## Mouse aorta 4 h after intraperitoneal LPS versus saline injection

C57BL/6J mice were injected intraperitoneally with 9 mg/kg lipopolysaccharide (LPS) to model endotoxemia, or with saline as a control, and aortas were collected 4 h later after washing to reduce blood. LPS triggers a TLR4-driven innate immune response that activates the endothelium and draws neutrophils to the vessel wall.

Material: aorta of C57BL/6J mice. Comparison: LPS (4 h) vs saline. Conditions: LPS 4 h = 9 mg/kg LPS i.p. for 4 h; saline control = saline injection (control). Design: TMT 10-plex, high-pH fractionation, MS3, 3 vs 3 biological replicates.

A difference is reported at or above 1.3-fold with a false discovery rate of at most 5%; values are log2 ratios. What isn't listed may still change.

Of 2294 proteins compared, 10 were higher and none lower in “LPS 4 h” than in “saline control”.

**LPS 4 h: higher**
Saa3 – Serum amyloid A-3 protein | +3.6, q=0.002
Ptx3 – Pentraxin-related protein PTX3 | +2.9, q=0.001
Camp – Cathelicidin antimicrobial peptide | +2.4, q=0.03
Vcam1 – Vascular cell adhesion protein 1 | +2.2, q=0.001
Apoa2 – Apolipoprotein A-II | +1.7, q=0.02
Serpina3k – Serine protease inhibitor A3K | +1.6, q=0.002
Apoc3 – Apolipoprotein C-III | +1.4, q=0.02
Ttr – Transthyretin | +1.4, q=0.03
Serpina1b – Alpha-1-antitrypsin 1-2 | +1.3, q=0.03
Saa4 – Serum amyloid A-4 protein | +0.9, q=0.03

Neutrophil-derived proteins (PTX3 and cathelicidin) rise together with VCAM-1, an adhesion molecule that activated endothelium displays to capture leukocytes. Several liver-made plasma proteins also go up, including apolipoproteins A-II and C-III, transthyretin, alpha-1-antitrypsin and serine protease inhibitor A3K. These likely reflect deposition from plasma or leakage across the inflamed vessel wall rather than synthesis by aortic cells.